Danio rerio xab2 – Pre-mRNA-splicing factor SYF1 [Q1LY92]

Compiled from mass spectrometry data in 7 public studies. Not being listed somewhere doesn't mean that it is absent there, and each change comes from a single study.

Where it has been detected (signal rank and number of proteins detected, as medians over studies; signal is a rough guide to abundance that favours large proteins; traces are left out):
* embryo | rank 850 of 2700 (2 studies, 750 to 940)
* gastrointestinal tract | rank 890 of 1700 (1 study)
* PAC2 cells | rank 2200 of 6400 (1 study)
* liver | rank 2100 of 5200 (1 study)
* sperm | rank 2200 of 4700 (1 study)
* larval trunk | rank 3300 of 5700 (1 study)